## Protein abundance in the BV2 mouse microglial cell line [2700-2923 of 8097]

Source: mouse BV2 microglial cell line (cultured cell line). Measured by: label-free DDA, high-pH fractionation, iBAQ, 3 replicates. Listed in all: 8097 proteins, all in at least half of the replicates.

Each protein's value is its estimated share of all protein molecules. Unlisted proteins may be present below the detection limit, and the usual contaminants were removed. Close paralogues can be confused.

Symbol	Accession	Protein name	Amount (ppm)	Found in
Tap1	P21958	Antigen peptide transporter 1	31	3/3
Hexim1	Q8R409	Protein HEXIM1	31	3/3
Heatr1	G3X9B1	HEAT repeat-containing protein 1	31	3/3
Lbr	Q3U9G9	Delta(14)-sterol reductase LBR	31	3/3
Rcn1	Q05186	Reticulocalbin-1	31	3/3
Clpb	Q60649	Mitochondrial disaggregase	31	3/3
Acad8	Q9D7B6	Isobutyryl-CoA dehydrogenase, mitochondrial	31	3/3
Cdc123	Q8CII2	Translation initiation factor eIF2 assembly protein	31	3/3
Bag5	Q8CI32	BAG family molecular chaperone regulator 5	31	3/3
Hmgn5	Q9JL35	High mobility group nucleosome-binding domain-containing protein 5	31	3/3
Mcu	Q3UMR5	Calcium uniporter protein, mitochondrial	31	3/3
Tax1bp3	Q9DBG9	Tax1-binding protein 3	31	3/3
Exoc7	O35250	Exocyst complex component 7	31	3/3
Eps8	Q08509	Epidermal growth factor receptor kinase substrate 8	31	3/3
Huwe1	Q7TMY8	E3 ubiquitin-protein ligase HUWE1	31	3/3
Mrps24	Q9CQV5	Small ribosomal subunit protein uS3m	31	3/3
Rnf114	Q9ET26	E3 ubiquitin-protein ligase RNF114	31	3/3
Ltv1	Q6NSQ7	Protein LTV1 homolog	31	3/3
Atp6ap2	Q9CYN9	Renin receptor	31	3/3
Ppp4r2	Q0VGB7	Serine/threonine-protein phosphatase 4 regulatory subunit 2	31	3/3
C2cd2l	Q80X80	Phospholipid transfer protein C2CD2L	31	3/3
Pkn1	P70268	Serine/threonine-protein kinase N1	31	3/3
Bri3	P28662	Membrane protein BRI3	31	3/3
Card9	A2AIV8	Caspase recruitment domain-containing protein 9	31	3/3
Cmtr1	Q9DBC3	Cap-specific mRNA (nucleoside-2'-O-)-methyltransferase 1	30	3/3
Gtf3c2	Q8BL74	General transcription factor 3C polypeptide 2	30	3/3
Lilrb4a	Q64281	Leukocyte immunoglobulin-like receptor subfamily B member 4A	30	3/3
Bloc1s2	Q9CWG9	Biogenesis of lysosome-related organelles complex 1 subunit 2	30	3/3
Gstz1	Q9WVL0	Maleylacetoacetate isomerase	30	3/3
Eefsec	Q9JHW4	Selenocysteine-specific elongation factor	30	3/3
Ints7	Q7TQK1	Integrator complex subunit 7	30	3/3
Cdk6	Q64261	Cyclin-dependent kinase 6	30	3/3
Sf3b4	Q8QZY9	Splicing factor 3B subunit 4	30	3/3
Surf1	P09925	Surfeit locus protein 1	30	3/3
Gphn	Q8BUV3	Gephyrin	30	3/3
Utp6	Q8VCY6	U3 small nucleolar RNA-associated protein 6 homolog	30	3/3
Arhgef1	Q61210	Rho guanine nucleotide exchange factor 1	30	3/3
Sqle	P52019	Squalene monooxygenase	30	3/3
Wdr74	Q8VCG3	WD repeat-containing protein 74	30	3/3
Slc35b2	Q91ZN5	Adenosine 3'-phospho 5'-phosphosulfate transporter 1	30	3/3
Carhsp1	Q9CR86	Calcium-regulated heat stable protein 1	30	3/3
Wls	Q6DID7	Protein wntless homolog	30	3/3
Ccar2	Q8VDP4	Cell cycle and apoptosis regulator protein 2	30	3/3
Cebpg	P53568	CCAAT/enhancer-binding protein gamma	30	3/3
Ckap5	A2AGT5	Cytoskeleton-associated protein 5	30	3/3
Ergic3	Q9CQE7	Endoplasmic reticulum-Golgi intermediate compartment protein 3	30	3/3
Clcc1	Q99LI2	Chloride channel CLIC-like protein 1	30	3/3
Ctnnbl1	Q9CWL8	Beta-catenin-like protein 1	30	3/3
Gga1	Q8R0H9	ADP-ribosylation factor-binding protein GGA1	30	3/3
Elp3	Q9CZX0	Elongator complex protein 3	30	3/3
Pals2	Q9JLB0	Protein PALS2	30	3/3
Sdsl	Q8R238	Serine dehydratase-like	30	3/3
Acin1	Q9JIX8	Apoptotic chromatin condensation inducer in the nucleus	30	3/3
Rab22a	P35285	Ras-related protein Rab-22A	30	3/3
Slc7a5	Q9Z127	Large neutral amino acids transporter small subunit 1	30	3/3
Rars2	Q3U186	Probable arginine--tRNA ligase, mitochondrial	30	3/3
Ngdn	Q9DB96	Neuroguidin	30	3/3
Babam1	Q3UI43	BRISC and BRCA1-A complex member 1	30	3/3
Dgkz	Q80UP3	Diacylglycerol kinase zeta	30	3/3
Tmem160	Q9D938	Transmembrane protein 160	30	3/3
Abcf3	Q8K268	ATP-binding cassette sub-family F member 3	30	3/3
Dcakd	Q8BHC4	Dephospho-CoA kinase domain-containing protein	30	3/3
Gosr1	O88630	Golgi SNAP receptor complex member 1	30	3/3
Glyr1	Q922P9	Cytokine-like nuclear factor N-PAC	30	3/3
Mrpl51	Q9CPY1	Large ribosomal subunit protein mL51	29	3/3
Thoc7	Q7TMY4	THO complex subunit 7 homolog	29	3/3
Prxl2a	Q9CYH2	Peroxiredoxin-like 2A	29	3/3
Thoc1	Q8R3N6	THO complex subunit 1	29	3/3
Usp7	Q6A4J8	Ubiquitin carboxyl-terminal hydrolase 7	29	3/3
Acp2	P24638	Lysosomal acid phosphatase	29	3/3
Pnpo	Q91XF0	Pyridoxine-5'-phosphate oxidase	29	3/3
Ttc27	Q8CD92	Tetratricopeptide repeat protein 27	29	3/3
Spryd7	Q3TFQ1	SPRY domain-containing protein 7	29	3/3
Tbcd	Q8BYA0	Tubulin-specific chaperone D	29	3/3
Vps53	Q8CCB4	Vacuolar protein sorting-associated protein 53 homolog	29	3/3
Naa20	P61600	N-alpha-acetyltransferase 20	29	3/3
Nup160	Q9Z0W3	Nuclear pore complex protein Nup160	29	3/3
Kdm1a	Q6ZQ88	Lysine-specific histone demethylase 1A	29	3/3
Exosc10	P56960	Exosome complex component 10	29	3/3
Rabif	Q91X96	Guanine nucleotide exchange factor MSS4	29	3/3
Spats2	Q8K1N4	Spermatogenesis-associated serine-rich protein 2	29	3/3
Rnaset2b/Rnaset2a	C0HKG6	Ribonuclease T2-B	29	3/3
Tomm6	Q9CQN3	Mitochondrial import receptor subunit TOM6 homolog	29	3/3
Pwp2	Q8BU03	Periodic tryptophan protein 2 homolog	29	3/3
Gabpa	Q00422	GA-binding protein alpha chain	29	3/3
Rexo4	Q6PAQ4	RNA exonuclease 4	29	3/3
Cdk5	P49615	Cyclin-dependent kinase 5	29	3/3
Senp3	Q9EP97	Sentrin-specific protease 3	29	3/3
Cd86	P42082	T-lymphocyte activation antigen CD86	29	3/3
Pold2	O35654	DNA polymerase delta subunit 2	29	3/3
Mrpl58	Q8R035	Large ribosomal subunit protein mL62	29	3/3
Vkorc1l1	Q6TEK5	Vitamin K epoxide reductase complex subunit 1-like protein 1	29	3/3
Pts	Q9R1Z7	6-pyruvoyl tetrahydrobiopterin synthase	29	3/3
Xpo5	Q924C1	Exportin-5	29	3/3
Ttc4	Q8R3H9	Tetratricopeptide repeat protein 4	29	3/3
Pus10	Q9D3U0	tRNA pseudouridine synthase Pus10	29	3/3
Tmem43	Q9DBS1	Transmembrane protein 43	29	3/3
Ncaph	Q8C156	Condensin complex subunit 2	29	3/3
Far1	Q922J9	Fatty acyl-CoA reductase 1	29	3/3
Bcl2l13	P59017	Bcl-2-like protein 13	29	3/3
Polr1g	Q76KJ5	DNA-directed RNA polymerase I subunit RPA34	29	3/3
Cfap20	Q8BTU1	Cilia- and flagella-associated protein 20	29	3/3
Ranbp9	P69566	Ran-binding protein 9	29	3/3
Dnajc10	Q9DC23	DnaJ homolog subfamily C member 10	29	3/3
Itga5	P11688	Integrin alpha-5	29	3/3
Crnkl1	P63154	Crooked neck-like protein 1	29	3/3
Swap70	Q6A028	Switch-associated protein 70	29	3/3
Minpp1	Q9Z2L6	Multiple inositol polyphosphate phosphatase 1	29	3/3
Cdc73	Q8JZM7	Parafibromin	29	3/3
Mrps14	Q9CR88	Small ribosomal subunit protein uS14m	29	3/3
Ramac	Q9CQY2	RNA guanine-N7 methyltransferase activating subunit	29	3/3
Wipi2	Q80W47	WD repeat domain phosphoinositide-interacting protein 2	29	3/3
Rps6ka3	P18654	Ribosomal protein S6 kinase alpha-3	28	3/3
Ada	P03958	Adenosine deaminase	28	3/3
Scyl2	Q8CFE4	SCY1-like protein 2	28	3/3
Elp2	Q91WG4	Elongator complex protein 2	28	3/3
Gale	Q8R059	UDP-glucose 4-epimerase	28	3/3
Gsk3b	Q9WV60	Glycogen synthase kinase-3 beta	28	3/3
Golph3	Q9CRA5	Golgi phosphoprotein 3	28	3/3
Nsa2	Q9CR47	Ribosome biogenesis protein NSA2 homolog	28	3/3
Trappc6b	Q9D289	Trafficking protein particle complex subunit 6B	28	3/3
Prpf38b	Q80SY5	Pre-mRNA-splicing factor 38B	28	3/3
Pcyt2	Q922E4	Ethanolamine-phosphate cytidylyltransferase	28	3/3
Skic3	F8VPK0	Superkiller complex protein 3	28	3/3
Ndufaf7	Q9CWG8	Protein arginine methyltransferase NDUFAF7, mitochondrial	28	3/3
Os9	Q8K2C7	Protein OS-9	28	3/3
Pigk	Q9CXY9	GPI-anchor transamidase	28	3/3
Supt4h1b/Supt4h1a	Q9Z199	Transcription elongation factor SPT4-B	28	3/3
Las1l	A2BE28	Ribosomal biogenesis protein LAS1L	28	3/3
Cdc26	Q99JP4	Anaphase-promoting complex subunit CDC26	28	3/3
Rock2	P70336	Rho-associated protein kinase 2	28	3/3
Stambpl1	Q76N33	AMSH-like protease	28	3/3
Irak4	Q8R4K2	Interleukin-1 receptor-associated kinase 4	28	3/3
Txndc9	Q9CQ79	Thioredoxin domain-containing protein 9	28	3/3
Fnta	Q61239	Protein farnesyltransferase/geranylgeranyltransferase type-1 subunit alpha	28	3/3
Lrrc57	Q9D1G5	Leucine-rich repeat-containing protein 57	28	3/3
Wdr55	Q9CX97	WD repeat-containing protein 55	28	3/3
Atl2	Q6PA06	Atlastin-2	28	3/3
Q3TQI7	Q3TQI7	Splicing factor C9orf78 homolog	28	3/3
Srgap2	Q91Z67	SLIT-ROBO Rho GTPase-activating protein 2	28	3/3
Rabggta	Q9JHK4	Geranylgeranyl transferase type-2 subunit alpha	28	3/3
Myl1/Myl3	P05977	Myosin light chain 1/3, skeletal muscle isoform	28	3/3
Ncapg	E9PWG6	Non-SMC condensin I complex, subunit G	28	3/3
Rpa3	Q9CQ71	Replication protein A 14 kDa subunit	28	3/3
Lipa	Q9Z0M5	Lysosomal acid lipase/cholesteryl ester hydrolase	28	3/3
Trappc5	Q9CQA1	Trafficking protein particle complex subunit 5	28	3/3
Paf1	Q8K2T8	RNA polymerase II-associated factor 1 homolog	28	3/3
Mcrip1	Q3UGS4	Mapk-regulated corepressor-interacting protein 1	28	3/3
Timm8a1	Q9WVA2	Mitochondrial import inner membrane translocase subunit Tim8 A	28	3/3
Phax	Q9JJT9	Phosphorylated adapter RNA export protein	28	3/3
Ncapd2	Q8K2Z4	Condensin complex subunit 1	28	3/3
Dctn5	Q9QZB9	Dynactin subunit 5	28	3/3
Slc25a22	Q9D6M3	Mitochondrial glutamate carrier 1	28	3/3
Xpot	Q9CRT8	Exportin-T	28	3/3
Plcb2	A3KGF7	1-phosphatidylinositol 4,5-bisphosphate phosphodiesterase beta-2	28	3/3
Washc5	Q8C2E7	WASH complex subunit 5	28	3/3
Smarce1	O54941	SWI/SNF-related matrix-associated actin-dependent regulator of chromatin subfamily E member 1	28	3/3
Gnl1	P36916	Guanine nucleotide-binding protein-like 1	28	3/3
Mrpl38	Q8K2M0	Large ribosomal subunit protein mL38	28	3/3
Rab4b	Q91ZR1	Ras-related protein Rab-4B	28	3/3
Smpdl3b	P58242	Acid sphingomyelinase-like phosphodiesterase 3b	28	3/3
Exoc3	Q6KAR6	Exocyst complex component 3	28	3/3
Vps33b	P59016	Vacuolar protein sorting-associated protein 33B	28	3/3
Cyp20a1	Q8BKE6	Cytochrome P450 20A1	28	3/3
Ptpn7	Q8BUM3	Tyrosine-protein phosphatase non-receptor type 7	28	3/3
Elmo2	Q8BHL5	Engulfment and cell motility protein 2	28	3/3
Nck1	Q99M51	SH2/SH3 adapter protein Nck1	28	3/3
Vps41	Q5KU39	Vacuolar protein sorting-associated protein 41 homolog	28	3/3
Plau	P06869	Urokinase-type plasminogen activator	28	3/3
Ptpn11	P35235	Tyrosine-protein phosphatase non-receptor type 11	27	3/3
Pih1d1	Q9CQJ2	PIH1 domain-containing protein 1	27	3/3
Pxn	Q8VI36	Paxillin	27	3/3
Znrd2	P56873	Protein ZNRD2	27	3/3
Mbd3	Q9Z2D8	Methyl-CpG-binding domain protein 3	27	3/3
Metap2	O08663	Methionine aminopeptidase 2	27	3/3
Dctd	Q8K2D6	Deoxycytidylate deaminase	27	3/3
Tarbp2	P97473	RISC-loading complex subunit TARBP2	27	3/3
Acsf2	Q8VCW8	Medium-chain acyl-CoA ligase ACSF2, mitochondrial	27	3/3
Cers5	Q9D6K9	Ceramide synthase 5	27	3/3
Ppil3	Q9D6L8	Peptidyl-prolyl cis-trans isomerase-like 3	27	3/3
Rbm26	Q6NZN0	RNA-binding protein 26	27	3/3
Luc7l	Q9CYI4	Putative RNA-binding protein Luc7-like 1	27	3/3
Tbl2	Q9R099	Transducin beta-like protein 2	27	3/3
Adap1	E9PY16	ArfGAP with dual PH domains 1	27	3/3
Chm	Q9QXG2	Rab proteins geranylgeranyltransferase component A 1	27	3/3
Ptpn23	Q6PB44	Tyrosine-protein phosphatase non-receptor type 23	27	3/3
Ppp1r9b	Q6R891	Neurabin-2	27	3/3
Mki67	E9PVX6	Proliferation marker protein Ki-67	27	3/3
Mtrf1	Q8K126	Peptide chain release factor 1, mitochondrial	27	3/3
Copg2	Q9QXK3	Coatomer subunit gamma-2	27	3/3
Rab43	Q8CG50	Ras-related protein Rab-43	27	3/3
Mfsd10	Q9D2V8	Major facilitator superfamily domain-containing protein 10	27	3/3
Mpv17l2	Q8VIK2	Mpv17-like protein 2	27	3/3
Psmb9	P28076	Proteasome subunit beta type-9	27	3/3
Tex10	Q3URQ0	Testis-expressed protein 10	27	3/3
Prkag1	O54950	5'-AMP-activated protein kinase subunit gamma-1	27	3/3
Mical1	Q8VDP3	[F-actin]-monooxygenase MICAL1	27	3/3
Hpf1	Q8CFE2	Histone PARylation factor 1	27	3/3
Kif2a	P28740	Kinesin-like protein KIF2A	27	3/3
Mettl16	Q9CQG2	RNA N(6)-adenosine-methyltransferase METTL16	27	3/3
Eif4e2	Q8BMB3	Eukaryotic translation initiation factor 4E type 2	27	3/3
Msr1	P30204	Macrophage scavenger receptor types I and II	27	3/3
Efl1	Q8C0D5	Elongation factor-like GTPase 1	27	3/3
Slc25a20	Q9Z2Z6	Mitochondrial carnitine/acylcarnitine carrier protein	27	3/3
Pum2	Q80U58	Pumilio homolog 2	27	3/3
Septin6	Q9R1T4	Septin-6	27	3/3
Daglb	Q91WC9	Diacylglycerol lipase-beta	27	3/3
Washc4	Q3UMB9	WASH complex subunit 4	27	3/3
Git2	Q9JLQ2	ARF GTPase-activating protein GIT2	27	3/3
Coa5	Q99M07	Cytochrome c oxidase assembly factor 5	27	3/3
Csnk1a1	Q8BK63	Casein kinase I isoform alpha	27	3/3
Trmt5	Q9D0C4	tRNA (guanine(37)-N(1))-methyltransferase	27	3/3
Slc15a3	Q8BPX9	Solute carrier family 15 member 3	27	3/3
Prorsd1	Q9D820	Prolyl-tRNA synthetase associated domain-containing protein 1	26	3/3
Lnpep	Q8C129	Leucyl-cystinyl aminopeptidase	26	3/3
Bst2	Q8R2Q8	Bone marrow stromal antigen 2	26	3/3
Parp3	Q3ULW8	Protein mono-ADP-ribosyltransferase PARP3	26	3/3
Ptcd2	Q8R3K3	Pentatricopeptide repeat-containing protein 2, mitochondrial	26	3/3
Tbl1x	Q9QXE7	F-box-like/WD repeat-containing protein TBL1X	26	3/3
Znf326	O88291	DBIRD complex subunit ZNF326	26	3/3
Cystm1	Q8K353	Cysteine-rich and transmembrane domain-containing protein 1	26	2/3
Ripk3	Q9QZL0	Receptor-interacting serine/threonine-protein kinase 3	26	3/3
Mms19	Q9D071	MMS19 nucleotide excision repair protein homolog	26	3/3
Polr2g	P62488	DNA-directed RNA polymerase II subunit RPB7	26	3/3